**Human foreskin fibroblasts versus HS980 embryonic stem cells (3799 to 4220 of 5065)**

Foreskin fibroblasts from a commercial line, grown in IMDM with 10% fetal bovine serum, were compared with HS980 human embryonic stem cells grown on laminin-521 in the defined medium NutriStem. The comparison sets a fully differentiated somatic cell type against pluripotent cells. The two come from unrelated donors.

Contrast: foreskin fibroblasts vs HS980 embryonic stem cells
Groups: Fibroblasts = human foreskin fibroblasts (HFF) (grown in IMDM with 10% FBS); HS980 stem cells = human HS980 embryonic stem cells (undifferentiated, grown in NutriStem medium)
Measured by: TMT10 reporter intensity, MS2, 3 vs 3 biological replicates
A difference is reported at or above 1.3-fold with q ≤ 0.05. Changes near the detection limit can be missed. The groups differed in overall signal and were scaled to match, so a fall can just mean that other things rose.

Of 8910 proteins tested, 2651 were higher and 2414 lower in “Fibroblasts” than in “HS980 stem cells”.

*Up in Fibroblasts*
KTN1 (Kinectin) | 1.5-fold
RNF31 (E3 ubiquitin-protein ligase RNF31) | 1.5-fold
ATG3 (Ubiquitin-like-conjugating enzyme ATG3) | 1.5-fold
SLC30A1 (Proton-coupled zinc antiporter SLC30A1) | 1.5-fold
AMPD2 (AMP deaminase 2) | 1.5-fold
SYTL2 (Synaptotagmin-like protein 2) | 1.5-fold
ACAD9 (Complex I assembly factor ACAD9, mitochondrial) | 1.5-fold
DCTN5 (Dynactin subunit 5) | 1.5-fold
HSPA1B/HSPA1A (Heat shock 70 kDa protein 1B) | 1.5-fold
NUMBL (Numb-like protein) | 1.5-fold
PAK2 (Serine/threonine-protein kinase PAK 2) | 1.5-fold
CACNG6 (Voltage-dependent calcium channel gamma-6 subunit) | 1.5-fold
DTX3 (Probable E3 ubiquitin-protein ligase DTX3) | 1.5-fold
MAP1LC3B/MAP1LC3B2 (Microtubule-associated protein 1 light chain 3 beta) | 1.5-fold
NUDCD3 (NudC domain-containing protein 3) | 1.5-fold
CDIPT (CDP-diacylglycerol--inositol 3-phosphatidyltransferase) | 1.5-fold
SELENOT (Thioredoxin reductase-like selenoprotein T) | 1.5-fold
TOMM34 (Mitochondrial import receptor subunit TOM34) | 1.5-fold
VPS36 (Vacuolar protein-sorting-associated protein 36) | 1.5-fold
CHP1 (Calcineurin B homologous protein 1) | 1.5-fold
SH3GLB1 (Endophilin-B1) | 1.5-fold
ROCK1 (Rho-associated protein kinase 1) | 1.5-fold
SLC30A7 (Zinc transporter 7) | 1.5-fold
CDH4 (Cadherin-4) | 1.5-fold
SNX14 (Sorting nexin-14) | 1.5-fold
TMEM41A (Transmembrane protein 41A) | 1.5-fold
OGFOD3 (2-oxoglutarate and iron-dependent oxygenase domain-containing protein 3) | 1.5-fold
ANO6 (Anoctamin-6) | 1.5-fold
EFHD2 (EF-hand domain-containing protein D2) | 1.5-fold
RASSF8 (Ras association domain-containing protein 8) | 1.5-fold
RALA (Ras-related protein Ral-A) | 1.5-fold
PDE4DIP (Myomegalin) | 1.5-fold
CLPTM1L (Lipid scramblase CLPTM1L) | 1.5-fold
STX5 (Syntaxin-5) | 1.5-fold
ACAA1 (3-ketoacyl-CoA thiolase, peroxisomal) | 1.5-fold
SELENOF (Selenoprotein F) | 1.5-fold
CLCN3 (H(+)/Cl(-) exchange transporter 3) | 1.5-fold
AP3S2 (AP-3 complex subunit sigma-2) | 1.5-fold
ZFYVE16 (Zinc finger FYVE domain-containing protein 16) | 1.5-fold
HLA-E (HLA class I histocompatibility antigen, alpha chain E) | 1.5-fold
CFL1 (Cofilin-1) | 1.5-fold
ERC1 (ELKS/Rab6-interacting/CAST family member 1) | 1.5-fold
MBLAC2 (Acyl-coenzyme A thioesterase MBLAC2) | 1.5-fold
COX6A1 (Cytochrome c oxidase subunit 6A1, mitochondrial) | 1.5-fold
DERL2 (Derlin-2) | 1.5-fold
ZSWIM8 (Zinc finger SWIM domain-containing protein 8) | 1.5-fold
MACROH2A1 (Core histone macro-H2A.1) | 1.5-fold
TSC22D1 (TSC22 domain family protein 1) | 1.5-fold
PLEKHM2 (Pleckstrin homology domain-containing family M member 2) | 1.5-fold
FOCAD (Focadhesin) | 1.5-fold
PTDSS1 (Phosphatidylserine synthase 1) | 1.5-fold
P2RX4 (P2X purinoceptor 4) | 1.5-fold
GRK6 (G protein-coupled receptor kinase 6) | 1.5-fold
DPAGT1 (UDP-N-acetylglucosamine--dolichyl-phosphate N-acetylglucosaminephosphotransferase) | 1.5-fold
OXR1 (Oxidation resistance protein 1) | 1.5-fold
VPS28 (Vacuolar protein sorting-associated protein 28 homolog) | 1.5-fold
TTC8 (Tetratricopeptide repeat protein 8) | 1.5-fold
SHB (SH2 domain-containing adapter protein B) | 1.5-fold
CLTC (Clathrin heavy chain 1) | 1.5-fold
NAT1 (Arylamine N-acetyltransferase 1) | 1.5-fold
SEPTIN9 (Septin-9) | 1.5-fold
SBF2 (Myotubularin-related protein 13) | 1.5-fold
DIP2A (Disco-interacting protein 2 homolog A) | 1.5-fold
PEX14 (Peroxisomal membrane protein PEX14) | 1.5-fold
GAS2L3 (GAS2-like protein 3) | 1.5-fold
RAB4A (Ras-related protein Rab-4A) | 1.5-fold
TP53I3 (Quinone oxidoreductase PIG3) | 1.5-fold
YKT6 (Synaptobrevin homolog YKT6) | 1.5-fold
SKIC3 (Superkiller complex protein 3) | 1.5-fold
GRAMD4 (GRAM domain-containing protein 4) | 1.5-fold
MAN2A2 (Alpha-mannosidase 2x) | 1.5-fold
PRKD1 (Serine/threonine-protein kinase D1) | 1.5-fold
TRIM41 (E3 ubiquitin-protein ligase TRIM41) | 1.5-fold
ACTR10 (Actin-related protein 10) | 1.5-fold
PPP1R21 (Protein phosphatase 1 regulatory subunit 21) | 1.5-fold
TMEM126A (Transmembrane protein 126A) | 1.5-fold
ZMYND11 (Zinc finger MYND domain-containing protein 11) | 1.5-fold
UBA6 (Ubiquitin-like modifier-activating enzyme 6) | 1.5-fold
HSPA13 (Heat shock 70 kDa protein 13) | 1.5-fold
RTN2 (Reticulon-2) | 1.5-fold
SNX7 (Sorting nexin-7) | 1.5-fold
RNF25 (E3 ubiquitin-protein ligase RNF25) | 1.5-fold
ZNF518B (Zinc finger protein 518B) | 1.5-fold
HADHA (Trifunctional enzyme subunit alpha, mitochondrial) | 1.5-fold
REST (RE1-silencing transcription factor) | 1.5-fold
ATG14 (Beclin 1-associated autophagy-related key regulator) | 1.5-fold
DNAJB12 (DnaJ homolog subfamily B member 12) | 1.5-fold
PLXNA2 (Plexin-A2) | 1.5-fold
PGM1 (Phosphoglucomutase-1) | 1.5-fold
COPE (Coatomer subunit epsilon) | 1.5-fold
TOR1A (Torsin-1A) | 1.5-fold
CDC42SE2 (CDC42 small effector protein 2) | 1.5-fold
TMEM260 (Protein O-mannosyl-transferase TMEM260) | 1.5-fold
PML (Protein PML) | 1.5-fold
OSCP1 (Protein OSCP1) | 1.5-fold
FYTTD1 (UAP56-interacting factor) | 1.5-fold
RHBDF1 (Inactive rhomboid protein 1) | 1.5-fold
COPB2 (Coatomer subunit beta') | 1.5-fold
TNFAIP3 (Tumor necrosis factor alpha-induced protein 3) | 1.5-fold
IKBKG (NF-kappa-B essential modulator) | 1.5-fold
RIOK3 (Serine/threonine-protein kinase RIO3) | 1.5-fold
PLEK2 (Pleckstrin-2) | 1.5-fold
ARL2BP (ADP-ribosylation factor-like protein 2-binding protein) | 1.5-fold
STX8 (Syntaxin-8) | 1.5-fold
EHBP1 (EH domain-binding protein 1) | 1.5-fold
MPZL1 (Myelin protein zero-like protein 1) | 1.5-fold
SLC39A6 (Zinc transporter ZIP6) | 1.5-fold
DIP2C (Disco-interacting protein 2 homolog C) | 1.5-fold
COPRS (Coordinator of PRMT5 and differentiation stimulator) | 1.5-fold
KANK1 (KN motif and ankyrin repeat domain-containing protein 1) | 1.5-fold
ADPRH (ADP-ribosylhydrolase ARH1) | 1.5-fold
BCAR3 (Breast cancer anti-estrogen resistance protein 3) | 1.5-fold
PIP5K1C (Phosphatidylinositol 4-phosphate 5-kinase type-1 gamma) | 1.5-fold
CYBC1 (Cytochrome b-245 chaperone 1) | 1.5-fold
ANXA7 (Annexin A7) | 1.5-fold
LARP1B (La-related protein 1B) | 1.5-fold
FXN (Frataxin, mitochondrial) | 1.5-fold
SCAMP4 (Secretory carrier-associated membrane protein 4) | 1.5-fold
MBTPS2 (Membrane-bound transcription factor site-2 protease) | 1.5-fold
GGH (Gamma-glutamyl hydrolase) | 1.5-fold
BNIP3 (BCL2/adenovirus E1B 19 kDa protein-interacting protein 3) | 1.5-fold
ARL10 (ADP-ribosylation factor-like protein 10) | 1.5-fold
CENPB (Major centromere autoantigen B) | 1.5-fold
NAPG (Gamma-soluble NSF attachment protein) | 1.5-fold
HPS5 (BLOC-2 complex member HPS5) | 1.5-fold
CORO1B (Coronin-1B) | 1.5-fold
ATOX1 (Copper transport protein ATOX1) | 1.5-fold
PXMP4 (Peroxisomal membrane protein 4) | 1.5-fold
YWHAQ (14-3-3 protein theta) | 1.5-fold
MARCKS (Myristoylated alanine-rich C-kinase substrate) | 1.5-fold
CHMP6 (Charged multivesicular body protein 6) | 1.5-fold
CEP250 (Centrosome-associated protein CEP250) | 1.5-fold
STK17A (Serine/threonine-protein kinase 17A) | 1.5-fold
ADCK5 (Uncharacterized aarF domain-containing protein kinase 5) | 1.5-fold
DCUN1D3 (DCN1-like protein 3) | 1.5-fold
BLOC1S1 (Biogenesis of lysosome-related organelles complex 1 subunit 1) | 1.5-fold
GMPPB (Mannose-1-phosphate guanylyltransferase catalytic subunit beta) | 1.5-fold
DEF8 (Differentially expressed in FDCP 8 homolog) | 1.5-fold
PLEKHA6 (Pleckstrin homology domain-containing family A member 6) | 1.5-fold
CDV3 (Protein CDV3 homolog) | 1.5-fold
MANF (Mesencephalic astrocyte-derived neurotrophic factor) | 1.5-fold
AKT2 (RAC-beta serine/threonine-protein kinase) | 1.5-fold
LYPLAL1 (Lysophospholipase-like protein 1) | 1.5-fold
DMXL2 (DmX-like protein 2) | 1.5-fold
HSPB2 (Heat shock protein beta-2) | 1.5-fold
MTFR1L (Mitochondrial fission regulator 1-like) | 1.5-fold
TNFAIP2 (Tumor necrosis factor alpha-induced protein 2) | 1.5-fold
DOCK9 (Dedicator of cytokinesis 9) | 1.5-fold
CAPZA2 (F-actin-capping protein subunit alpha-2) | 1.5-fold
TMEM30A (Cell cycle control protein 50A) | 1.5-fold
TBK1 (Serine/threonine-protein kinase TBK1) | 1.5-fold
PDPK1/PDPK2P (3-phosphoinositide-dependent protein kinase 1) | 1.5-fold
FERMT2 (Fermitin family homolog 2) | 1.5-fold
TMOD3 (Tropomodulin-3) | 1.5-fold
PANX1 (Pannexin-1) | 1.5-fold
ATXN2 (Ataxin 2) | 1.5-fold
EFS (Embryonal Fyn-associated substrate) | 1.5-fold
NEK6 (Serine/threonine-protein kinase Nek6) | 1.5-fold
USP47 (Ubiquitin carboxyl-terminal hydrolase 47) | 1.5-fold
GNB2 (Guanine nucleotide-binding protein G(I)/G(S)/G(T) subunit beta-2) | 1.5-fold
ARB2A (Cotranscriptional regulator ARB2A) | 1.5-fold
SSR3 (Translocon-associated protein subunit gamma) | 1.5-fold
TBC1D9B (TBC1 domain family member 9B) | 1.5-fold
TPMT (Thiopurine S-methyltransferase) | 1.5-fold
PKM (Pyruvate kinase PKM) | 1.5-fold
PDIA5 (Protein disulfide-isomerase A5) | 1.5-fold
ABAT (4-aminobutyrate aminotransferase, mitochondrial) | 1.5-fold
PYGB (Glycogen phosphorylase, brain form) | 1.5-fold
BANP (Protein BANP) | 1.5-fold
BNIP3L (BCL2/adenovirus E1B 19 kDa protein-interacting protein 3-like) | 1.5-fold
TSPAN9 (Tetraspanin-9) | 1.5-fold
DIPK1A (Divergent protein kinase domain 1A) | 1.5-fold
MTMR10 (Myotubularin-related protein 10) | 1.5-fold
CHMP5 (Charged multivesicular body protein 5) | 1.5-fold
EHHADH (Peroxisomal bifunctional enzyme) | 1.5-fold
BET1 (BET1 homolog) | 1.5-fold
SCYL2 (SCY1-like protein 2) | 1.5-fold
CAMKK1 (Calcium/calmodulin-dependent protein kinase kinase 1) | 1.5-fold
IQSEC1 (IQ motif and SEC7 domain-containing protein 1) | 1.5-fold
TGFBR1 (TGF-beta receptor type-1) | 1.5-fold
ISL1/ISL2 (Insulin gene enhancer protein ISL-1) | 1.5-fold
GREB1L (GREB1-like protein) | 1.5-fold
LPP (Lipoma-preferred partner) | 1.5-fold
MICAL1 ([F-actin]-monooxygenase MICAL1) | 1.5-fold
WASF3 (Actin-binding protein WASF3) | 1.5-fold
PCDH18 (Protocadherin-18) | 1.5-fold
SLC25A40 (Mitochondrial glutathione transporter SLC25A40) | 1.5-fold
PAFAH1B1 (Platelet-activating factor acetylhydrolase IB subunit beta) | 1.5-fold
PDE3B (cGMP-inhibited 3',5'-cyclic phosphodiesterase 3B) | 1.5-fold
RAB12 (Ras-related protein Rab-12) | 1.5-fold
TUBB6 (Tubulin beta-6 chain) | 1.5-fold
DNAJC25 (DnaJ homolog subfamily C member 25) | 1.5-fold
EOGT (EGF domain-specific O-linked N-acetylglucosamine transferase) | 1.5-fold
WFS1 (Wolframin) | 1.5-fold
OSBPL8 (Oxysterol-binding protein-related protein 8) | 1.5-fold
RAB21 (Ras-related protein Rab-21) | 1.5-fold
MPDU1 (Mannose-P-dolichol utilization defect 1 protein) | 1.5-fold
TCEA2 (Transcription elongation factor A protein 2) | 1.5-fold
MTFMT (Methionyl-tRNA formyltransferase, mitochondrial) | 1.5-fold
RING1 (E3 ubiquitin-protein ligase RING1) | 1.5-fold
PHF14 (PHD finger protein 14) | 1.5-fold
REXO2 (Oligoribonuclease, mitochondrial) | 1.5-fold
RMDN3 (Regulator of microtubule dynamics protein 3) | 1.5-fold
MAP9 (Microtubule-associated protein 9) | 1.5-fold
MTRES1 (Mitochondrial transcription rescue factor 1) | 1.5-fold
ACTG1 (Actin, cytoplasmic 2) | 1.5-fold
SPRY2 (Protein sprouty homolog 2) | 1.5-fold
PTPN23 (Tyrosine-protein phosphatase non-receptor type 23) | 1.5-fold
NLRX1 (NLR family member X1) | 1.5-fold
INPP5K (Inositol polyphosphate 5-phosphatase K) | 1.5-fold
DENND4A (C-myc promoter-binding protein) | 1.5-fold

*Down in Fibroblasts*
JADE3 (Protein Jade-3) | 1.4-fold
NOP2 (28S rRNA (cytosine(4447)-C(5))-methyltransferase) | 1.4-fold
NT5DC2 (5'-nucleotidase domain-containing protein 2) | 1.4-fold
ENDOU (Uridylate-specific endoribonuclease) | 1.4-fold
SNRPA (U1 small nuclear ribonucleoprotein A) | 1.4-fold
MRPL4 (Large ribosomal subunit protein uL4m) | 1.4-fold
OGA (Protein O-GlcNAcase) | 1.4-fold
NSUN2 (RNA cytosine C(5)-methyltransferase NSUN2) | 1.4-fold
ZNF260 (Zinc finger protein 260) | 1.4-fold
POGZ (Pogo transposable element with ZNF domain) | 1.4-fold
TRO (Trophinin) | 1.4-fold
NUDCD2 (NudC domain-containing protein 2) | 1.4-fold
TLK1 (Serine/threonine-protein kinase tousled-like 1) | 1.4-fold
SREBF2 (Sterol regulatory element-binding protein 2) | 1.4-fold
NOL11 (Nucleolar protein 11) | 1.4-fold
PPIL1 (Peptidyl-prolyl cis-trans isomerase-like 1) | 1.4-fold
DHX8 (ATP-dependent RNA helicase DHX8) | 1.4-fold
DDX49 (Probable ATP-dependent RNA helicase DDX49) | 1.4-fold
NOL10 (Nucleolar protein 10) | 1.4-fold
AASDH (Beta-alanine-activating enzyme) | 1.4-fold
SPICE1 (Spindle and centriole-associated protein 1) | 1.4-fold
STXBP4 (Syntaxin-binding protein 4) | 1.4-fold
TTI2 (TELO2-interacting protein 2) | 1.4-fold
CEP55 (Centrosomal protein of 55 kDa) | 1.4-fold
LLGL1 (Lethal(2) giant larvae protein homolog 1) | 1.4-fold
UBALD1 (UBA-like domain-containing protein 1) | 1.4-fold
ZC3H4 (Zinc finger CCCH domain-containing protein 4) | 1.4-fold
MRPL17 (Large ribosomal subunit protein bL17m) | 1.4-fold
GMEB1 (Glucocorticoid modulatory element-binding protein 1) | 1.4-fold
THRAP3 (Thyroid hormone receptor-associated protein 3) | 1.4-fold
STMN1 (Stathmin) | 1.4-fold
PFKFB4 (6-phosphofructo-2-kinase/fructose-2,6-bisphosphatase 4) | 1.4-fold
MRPL57 (Large ribosomal subunit protein mL63) | 1.4-fold
TBCA (Tubulin-specific chaperone A) | 1.4-fold
GFM1 (Elongation factor G, mitochondrial) | 1.4-fold
DDX3X (ATP-dependent RNA helicase DDX3X) | 1.4-fold
BRMS1L (Breast cancer metastasis-suppressor 1-like protein) | 1.4-fold
COQ5 (2-methoxy-6-polyprenyl-1,4-benzoquinol methylase, mitochondrial) | 1.4-fold
CSTF2 (Cleavage stimulation factor subunit 2) | 1.4-fold
JMY (Junction-mediating and -regulatory protein) | 1.4-fold
CLSTN1 (Calsyntenin-1) | 1.4-fold
CTTNBP2 (Cortactin-binding protein 2) | 1.4-fold
C2orf69 (Mitochondrial protein C2orf69) | 1.4-fold
MMS22L (Protein MMS22-like) | 1.4-fold
NOC3L (Nucleolar complex protein 3 homolog) | 1.4-fold
CA14 (Carbonic anhydrase 14) | 1.4-fold
OAT (Ornithine aminotransferase, mitochondrial) | 1.4-fold
CNDP2 (Cytosolic non-specific dipeptidase) | 1.4-fold
IMP4 (U3 small nucleolar ribonucleoprotein protein IMP4) | 1.4-fold
SUPT4H1 (Transcription elongation factor SPT4) | 1.4-fold
LZTS3 (Leucine zipper putative tumor suppressor 3) | 1.4-fold
EHMT1 (Histone-lysine N-methyltransferase EHMT1) | 1.4-fold
TOP1 (DNA topoisomerase 1) | 1.4-fold
SHANK2 | 1.4-fold
MTO1 (5-taurinomethyluridine-[tRNA] synthase subunit MTO1, mitochondrial) | 1.4-fold
EPB41L5 (Band 4.1-like protein 5) | 1.4-fold
ATP1A1 (Sodium/potassium-transporting ATPase subunit alpha-1) | 1.4-fold
ARVCF (Splicing regulator ARVCF) | 1.4-fold
EMD (Emerin) | 1.4-fold
SCAP (Sterol regulatory element-binding protein cleavage-activating protein) | 1.4-fold
NRF1 (Nuclear respiratory factor 1) | 1.4-fold
RPIA (Ribose-5-phosphate isomerase) | 1.4-fold
DNM3 (Dynamin-3) | 1.4-fold
UBTF (Nucleolar transcription factor 1) | 1.4-fold
PPP1R9A (Neurabin-1) | 1.4-fold
ZNF552 (Zinc finger protein 552) | 1.4-fold
RBMX2 (RNA-binding motif protein, X-linked 2) | 1.4-fold
SF3B3 (Splicing factor 3B subunit 3) | 1.4-fold
UBE2E3 (Ubiquitin-conjugating enzyme E2 E3) | 1.4-fold
CD74 (HLA class II histocompatibility antigen gamma chain) | 1.4-fold
RPL7A (Large ribosomal subunit protein eL8) | 1.4-fold
ZGRF1 (5'-3' DNA helicase ZGRF1) | 1.4-fold
TUT1 (Speckle targeted PIP5K1A-regulated poly(A) polymerase) | 1.4-fold
SDAD1 (Protein SDA1 homolog) | 1.4-fold
POLG2 (DNA polymerase subunit gamma-2) | 1.4-fold
ZMYM1 (Zinc finger MYM-type protein 1) | 1.4-fold
HAUS2 (HAUS augmin-like complex subunit 2) | 1.4-fold
WDR46 (WD repeat-containing protein 46) | 1.4-fold
TRNAU1AP (tRNA selenocysteine 1-associated protein 1) | 1.4-fold
SHPK (Sedoheptulokinase) | 1.4-fold
ARID4A (AT-rich interactive domain-containing protein 4A) | 1.4-fold
CXXC1 (CXXC-type zinc finger protein 1) | 1.4-fold
MAIP1 (m-AAA protease-interacting protein 1, mitochondrial) | 1.4-fold
ZRANB2 (Zinc finger Ran-binding domain-containing protein 2) | 1.4-fold
NIPBL (Nipped-B-like protein) | 1.4-fold
GTSE1 (G2 and S phase-expressed protein 1) | 1.4-fold
NOC4L (Nucleolar complex protein 4 homolog) | 1.4-fold
DCAF13 (DDB1- and CUL4-associated factor 13) | 1.4-fold
USP39 (Ubiquitin carboxyl-terminal hydrolase 39) | 1.4-fold
TSR1 (Pre-rRNA-processing protein TSR1 homolog) | 1.4-fold
CASKIN2 (Caskin-2) | 1.4-fold
SF3B1 (Splicing factor 3B subunit 1) | 1.4-fold
NUP85 (Nuclear pore complex protein Nup85) | 1.4-fold
XIAP (E3 ubiquitin-protein ligase XIAP) | 1.4-fold
GRWD1 (Glutamate-rich WD repeat-containing protein 1) | 1.4-fold
PGAP1 (GPI inositol-deacylase) | 1.4-fold
COX7A2L (Cytochrome c oxidase subunit 7A2-like, mitochondrial) | 1.4-fold
DYNC2I2 (Cytoplasmic dynein 2 intermediate chain 2) | 1.4-fold
FTSJ3 (pre-rRNA 2'-O-ribose RNA methyltransferase FTSJ3) | 1.4-fold
SNRNP200 (U5 small nuclear ribonucleoprotein 200 kDa helicase) | 1.4-fold
TTC1 (Tetratricopeptide repeat protein 1) | 1.4-fold
XRCC5 (X-ray repair cross-complementing protein 5) | 1.4-fold
RPRD1A (Regulation of nuclear pre-mRNA domain-containing protein 1A) | 1.4-fold
MRS2 (Magnesium transporter MRS2 homolog, mitochondrial) | 1.4-fold
ABCF1 (ATP-binding cassette sub-family F member 1) | 1.4-fold
POLDIP3 (Polymerase delta-interacting protein 3) | 1.4-fold
MDC1 (Mediator of DNA damage checkpoint protein 1) | 1.4-fold
MED24 (Mediator of RNA polymerase II transcription subunit 24) | 1.4-fold
GRB7 (Growth factor receptor-bound protein 7) | 1.4-fold
PPP1R10 (Serine/threonine-protein phosphatase 1 regulatory subunit 10) | 1.4-fold
THAP12 (52 kDa repressor of the inhibitor of the protein kinase) | 1.4-fold
FAIM (Fas apoptotic inhibitory molecule 1) | 1.4-fold
RPS19BP1 (Active regulator of SIRT1) | 1.4-fold
RARRES2 (Retinoic acid receptor responder protein 2) | 1.4-fold
TUBB4A (Tubulin beta-4A chain) | 1.4-fold
ARFGEF1 (Brefeldin A-inhibited guanine nucleotide-exchange protein 1) | 1.4-fold
U2AF1 (Splicing factor U2AF 35 kDa subunit) | 1.4-fold
RSBN1L (Lysine-specific demethylase RSBN1L) | 1.4-fold
OFD1 (Centriole and centriolar satellite protein OFD1) | 1.4-fold
EAF1 (ELL-associated factor 1) | 1.4-fold
EDC3 (Enhancer of mRNA-decapping protein 3) | 1.4-fold
VWA1 (von Willebrand factor A domain-containing protein 1) | 1.4-fold
SLC12A7 (Solute carrier family 12 member 7) | 1.4-fold
HIC2 (Hypermethylated in cancer 2 protein) | 1.4-fold
PRKD3 (Serine/threonine-protein kinase D3) | 1.4-fold
THOC6 (THO complex subunit 6) | 1.4-fold
CCDC71 (Coiled-coil domain-containing protein 71) | 1.4-fold
ATAD3B (ATPase family AAA domain-containing protein 3B) | 1.4-fold
FIRRM (FIGNL1-interacting regulator of recombination and mitosis) | 1.4-fold
CENPU (Centromere protein U) | 1.4-fold
MPHOSPH10 (U3 small nucleolar ribonucleoprotein protein MPP10) | 1.4-fold
MTG1 (Mitochondrial ribosome-associated GTPase 1) | 1.4-fold
LONP1 (Lon protease homolog, mitochondrial) | 1.4-fold
SF3B6 (Splicing factor 3B subunit 6) | 1.4-fold
ZNF207 (BUB3-interacting and GLEBS motif-containing protein ZNF207) | 1.4-fold
SS18 (Protein SSXT) | 1.4-fold
BTF3 (Transcription factor BTF3) | 1.4-fold
CELF2 (CUGBP Elav-like family member 2) | 1.4-fold
HNRNPK (Heterogeneous nuclear ribonucleoprotein K) | 1.4-fold
ZNF668 (Zinc finger protein 668) | 1.4-fold
USP1 (Ubiquitin carboxyl-terminal hydrolase 1) | 1.4-fold
TYSND1 (Peroxisomal leader peptide-processing protease) | 1.4-fold
HS6ST1 (Heparan-sulfate 6-O-sulfotransferase 1) | 1.4-fold
SNW1 (SNW domain-containing protein 1) | 1.4-fold
ANGEL2 (Protein angel homolog 2) | 1.4-fold
SMC4 (Structural maintenance of chromosomes protein 4) | 1.4-fold
RALGAPA2 (Ral GTPase-activating protein subunit alpha-2) | 1.4-fold
GPATCH8 (G patch domain-containing protein 8) | 1.4-fold
CGGBP1 (CGG triplet repeat-binding protein 1) | 1.4-fold
SKIL (Ski-like protein) | 1.4-fold
SASS6 (Spindle assembly abnormal protein 6 homolog) | 1.4-fold
ADGRA3 (Adhesion G protein-coupled receptor A3) | 1.4-fold
RNPS1 (RNA-binding protein with serine-rich domain 1) | 1.4-fold
RBM10 (RNA-binding protein 10) | 1.4-fold
MRPS28 (Small ribosomal subunit protein bS1m) | 1.4-fold
HAUS4 (HAUS augmin-like complex subunit 4) | 1.4-fold
HEATR3 (HEAT repeat-containing protein 3) | 1.4-fold
FGFR1OP2 (FGFR1 oncogene partner 2) | 1.4-fold
XIRP2 (Xin actin-binding repeat-containing protein 2) | 1.4-fold
TLE5 (TLE family member 5) | 1.4-fold
RPL4 (Large ribosomal subunit protein uL4) | 1.4-fold
CCNT2 (Cyclin-T2) | 1.4-fold
LINGO1 (Leucine-rich repeat and immunoglobulin-like domain-containing nogo receptor-interacting protein 1) | 1.4-fold
SPINDOC (Spindlin interactor and repressor of chromatin-binding protein) | 1.4-fold
SF3B2 (Splicing factor 3B subunit 2) | 1.4-fold
PDSS1 (All trans-polyprenyl-diphosphate synthase PDSS1) | 1.4-fold
AP5M1 (AP-5 complex subunit mu-1) | 1.4-fold
NSA2 (Ribosome biogenesis protein NSA2 homolog) | 1.4-fold
SMN1 (Survival motor neuron protein) | 1.4-fold
PROSER1 (Proline and serine-rich protein 1) | 1.4-fold
UPF2 (Regulator of nonsense transcripts 2) | 1.4-fold
UBR7 (Putative E3 ubiquitin-protein ligase UBR7) | 1.4-fold
MTMR14 (Phosphatidylinositol-3,5-bisphosphate 3-phosphatase MTMR14) | 1.4-fold
INPP5F (Phosphatidylinositide phosphatase SAC2) | 1.4-fold
TMEM102 (Transmembrane protein 102) | 1.4-fold
PUM1 (Pumilio homolog 1) | 1.4-fold
API5 (Apoptosis inhibitor 5) | 1.4-fold
MRPL19 (Large ribosomal subunit protein bL19m) | 1.4-fold
MTHFD1L (Monofunctional C1-tetrahydrofolate synthase, mitochondrial) | 1.4-fold
KRT8 (Keratin, type II cytoskeletal 8) | 1.4-fold
GRSF1 (G-rich sequence factor 1) | 1.4-fold
ATIC (Bifunctional purine biosynthesis protein ATIC) | 1.4-fold
BUD31 (Protein BUD31 homolog) | 1.4-fold
ELP6 (Elongator complex protein 6) | 1.4-fold
CHKA (Choline kinase alpha) | 1.4-fold
MRPL50 (Large ribosomal subunit protein mL50) | 1.4-fold
TNPO3 (Transportin-3) | 1.4-fold
ABRACL (Costars family protein ABRACL) | 1.4-fold
NCAPG2 (Condensin-2 complex subunit G2) | 1.4-fold
TAF1B (TATA box-binding protein-associated factor RNA polymerase I subunit B) | 1.4-fold
RPS7 (Small ribosomal subunit protein eS7) | 1.4-fold
RPL28 (Large ribosomal subunit protein eL28) | 1.4-fold
IGF1R (Insulin-like growth factor 1 receptor) | 1.4-fold
ACAA2 (3-ketoacyl-CoA thiolase, mitochondrial) | 1.4-fold
SYNE2 (Nesprin-2) | 1.4-fold
RPL30 (Large ribosomal subunit protein eL30) | 1.4-fold
RPP14 (Ribonuclease P protein subunit p14) | 1.4-fold
ZC3H14 (Zinc finger CCCH domain-containing protein 14) | 1.4-fold
PKNOX1 (Homeobox protein PKNOX1) | 1.4-fold
RNASEH2B (Ribonuclease H2 subunit B) | 1.4-fold
PTN (Pleiotrophin) | 1.4-fold
GRIPAP1 (GRIP1-associated protein 1) | 1.4-fold
EDRF1 (Erythroid differentiation-related factor 1) | 1.4-fold
GTF3C6 (General transcription factor 3C polypeptide 6) | 1.4-fold
PAXBP1 (PAX3- and PAX7-binding protein 1) | 1.4-fold
HUWE1 (E3 ubiquitin-protein ligase HUWE1) | 1.4-fold
SAP18 (Histone deacetylase complex subunit SAP18) | 1.4-fold
RMI2 (RecQ-mediated genome instability protein 2) | 1.4-fold
ELAC2 (Zinc phosphodiesterase ELAC protein 2) | 1.4-fold
ZCCHC8 (Zinc finger CCHC domain-containing protein 8) | 1.4-fold
POC5 (Centrosomal protein POC5) | 1.4-fold